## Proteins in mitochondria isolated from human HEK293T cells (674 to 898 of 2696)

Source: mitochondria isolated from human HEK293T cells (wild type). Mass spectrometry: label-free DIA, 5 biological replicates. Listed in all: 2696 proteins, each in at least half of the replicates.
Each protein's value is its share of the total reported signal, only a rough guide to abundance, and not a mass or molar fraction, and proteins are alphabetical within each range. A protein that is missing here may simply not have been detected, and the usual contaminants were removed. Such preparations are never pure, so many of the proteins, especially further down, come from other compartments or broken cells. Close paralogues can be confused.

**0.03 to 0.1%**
gene	usual location
ACAD11	peroxisome and mitochondrion
ACADS	mitochondrion
AKR7A2	mitochondrion and Golgi
ALDH4A1	mitochondrion
ANXA5	
ARG2	mitochondrion
AURKAIP1	mitochondrion and nucleus
BCKDK	mitochondrion
C8orf82	
CARS2	mitochondrion
CKB	cytoplasm and cytosol
CLCC1	endoplasmic reticulum
COLGALT1	endoplasmic reticulum
COMTD1	membrane
COQ7	mitochondrion and nucleus
COQ9	mitochondrion
CPS1	mitochondrion and nucleus
CRYZ	cytoplasm
CYB5A	endoplasmic reticulum and microsome membrane
DDX17	nucleus and nucleolus
DDX21	nucleus and nucleolus
DES	cytoplasm and myofibril
DHODH	mitochondrion
DHRS4	peroxisome and nucleus
DHX9	nucleus and nucleoplasm
DNAJB11	endoplasmic reticulum
DTYMK	
EARS2	mitochondrion
ECHDC1	cytoplasm and cytosol
EIF5A	cytoplasm and nucleus
EMC1	endoplasmic reticulum
EMC10	endoplasmic reticulum and secreted
EMC7	endoplasmic reticulum
EMC8	endoplasmic reticulum
ENO1	cytoplasm and cell membrane
ERAL1	mitochondrion
ERH	nucleus
ETFDH	mitochondrion
FBL	nucleus and nucleolus
FECH	mitochondrion
GDAP1	mitochondrion and cytoplasm
GK	mitochondrion and nucleus
GNG12	cell membrane
HDHD3	
HKDC1	cytoplasm and mitochondrion
HNRNPAB	nucleus and cytoplasm
HNRNPH1	nucleus and nucleoplasm
KYAT3	
LMAN1	endoplasmic reticulum and Golgi
LYPLA1	cytoplasm and cell membrane
MACROH2A1	nucleus and chromosome
MANF	secreted and endoplasmic reticulum
MARCKSL1	cytoplasm and cytoskeleton
MCU	mitochondrion
MFF	mitochondrion and peroxisome
MFN2	mitochondrion
MICU1	mitochondrion
MPC1	mitochondrion
MPST	cytoplasm and mitochondrion
MRM3	mitochondrion
MRPL20	mitochondrion
MRPL35	mitochondrion
MRPL52	mitochondrion
MTARC1	mitochondrion and membrane
MTFP1	mitochondrion
MTIF2	mitochondrion
MYL12B	
NDUFA7	mitochondrion
NME6	
NOP58	nucleus and nucleolus
NT5DC3	
NUDT19	peroxisome
OSGEPL1	mitochondrion
PCCB	mitochondrion
PEX14	peroxisome
PLOD3	rough endoplasmic reticulum and endoplasmic reticulum
POTEKP	cytoplasm and cytoskeleton
PRDX2	cytoplasm
PRORP	mitochondrion
PTGES2	Golgi and cytoplasm
RAB1A	Golgi and endoplasmic reticulum
RAB5A	cell membrane and early endosome membrane
RAC1	cell membrane and melanosome
RBM3	nucleus and cytoplasm
RFC2	nucleus
RHOT1	mitochondrion
RHOT2	mitochondrion
RMND1	mitochondrion
RPL15	cytoplasm
RPL18A	cytoplasm
RPL24	cytoplasm
RPL35	cytoplasm
RPL35A	cytoplasm
RPL5	cytoplasm and nucleus
RPS14	cytoplasm and nucleus
RPS26	cytoplasm and cytosol
RPS28	cytoplasm and cytosol
RPS3	cytoplasm and nucleus
RPS6	cytoplasm and nucleus
RPSA	cell membrane and cytoplasm
RRP1	nucleus and nucleolus
SCAMP3	membrane
SCFD1	cytoplasm and endoplasmic reticulum
SCLT1	cytoplasm and cytoskeleton
SFPQ	nucleus and cytoplasm
SFXN4	mitochondrion
SLC25A15	mitochondrion
SMPD4	endoplasmic reticulum and Golgi
SPCS2	endoplasmic reticulum
SPRYD4	
SPTAN1	cytoplasm and cytoskeleton
SPTLC1	endoplasmic reticulum
SRSF1	cytoplasm and nucleus
SRSF5	nucleus
SRSF7	nucleus and cytoplasm
TIMM17A	mitochondrion
TIMM21	mitochondrion
TMED2	cytoplasmic vesicle membrane and cytoplasmic vesicle
TMEM256	membrane

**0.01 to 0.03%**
symbol	usual location
AASS	mitochondrion
ACSF3	mitochondrion
ARMC10	endoplasmic reticulum and mitochondrion
ATP1B3	apical cell membrane and basolateral cell membrane
BANF1	nucleus and chromosome
BCKDHB	mitochondrion
CERS2	endoplasmic reticulum
CHCHD6	mitochondrion
CHDH	mitochondrion
CISD1	mitochondrion
CNP	membrane and melanosome
COQ5	mitochondrion
COX20	mitochondrion
CUTA	
DAD1	endoplasmic reticulum
DDX41	nucleus and cytoplasm
DMAC2L	mitochondrion
DNAJC3	endoplasmic reticulum
DUT	nucleus and mitochondrion
EI24	nucleus and cytoplasm
EIF6	cytoplasm and nucleus
ERLIN1	endoplasmic reticulum
ERO1A	endoplasmic reticulum and Golgi
ETHE1	cytoplasm and nucleus
EXOG	mitochondrion
FAHD2A	mitochondrion
FDX1	mitochondrion
FOXRED1	mitochondrion
FUS	nucleus
GCSH	mitochondrion
GNB1	
GNPAT	peroxisome
GPX1	cytoplasm and mitochondrion
GTPBP6	
GTPBP8	
H1-10	nucleus and chromosome
H2AX	nucleus and chromosome
HNRNPL	nucleus and nucleoplasm
HNRNPM	nucleus and nucleolus
HSP90AA1	nucleus and cytoplasm
HSP90B2P	
ILF2	nucleus and nucleolus
ILF3	nucleus and nucleolus
KRAS	cell membrane and endomembrane system
LYRM4	mitochondrion and nucleus
MARCHF5	mitochondrion and endoplasmic reticulum
MARS2	mitochondrion
MAVS	mitochondrion and peroxisome
MCCC1	mitochondrion
MIA3	endoplasmic reticulum
MIPEP	mitochondrion
MMGT1	endoplasmic reticulum and Golgi
MOGS	endoplasmic reticulum
MPDU1	membrane
MRPS10	mitochondrion
MT-ND4	mitochondrion
MTG1	mitochondrion
NADK2	mitochondrion
NDC1	nucleus and nuclear pore complex
NDUFAF7	mitochondrion
NENF	secreted and extracellular space
NFS1	mitochondrion and cytoplasm
NLN	mitochondrion and cytoplasm
NME4	mitochondrion
NTPCR	
OSTC	endoplasmic reticulum and membrane
PCCA	mitochondrion
PCMT1	cytoplasm and cytosol
PCYOX1	lysosome
PFN1	cytoplasm and cytoskeleton
PHGDH	
POLRMT	mitochondrion
PPM1L	membrane
PRAF2	endosome membrane
PRDX1	cytoplasm and melanosome
PRXL2A	cytoplasm and secreted
RAB21	endoplasmic reticulum and Golgi
RPL36	cytoplasm and cytosol
RPL7A	cytoplasm
RPL8	cytoplasm
RPS16	cytoplasm and nucleus
RPS27	cytoplasm and nucleus
RPS3A	cytoplasm and nucleus
RPS4X	cytoplasm and nucleus
RPUSD3	mitochondrion
SELENOI	endoplasmic reticulum
SIGMAR1	nucleus and cytoplasmic vesicle
SLC25A19	mitochondrion
SLC25A21	mitochondrion
SLC2A1	cell membrane and melanosome
SLC7A5	apical cell membrane and cell membrane
SPTBN1	cytoplasm and cytoskeleton
SRRM1	nucleus
TIMM29	mitochondrion
TPI1	cytoplasm
TRABD	
TTC19	mitochondrion
TXN	nucleus and cytoplasm
UFL1	endoplasmic reticulum and cytoplasm
UGGT1	endoplasmic reticulum
UQCC1	mitochondrion and cytoplasmic vesicle
VAMP2	cytoplasmic vesicle and secretory vesicle
VARS2	mitochondrion
VWA8	mitochondrion and peroxisome
WARS2	mitochondrion
YBX1	cytoplasm and nucleus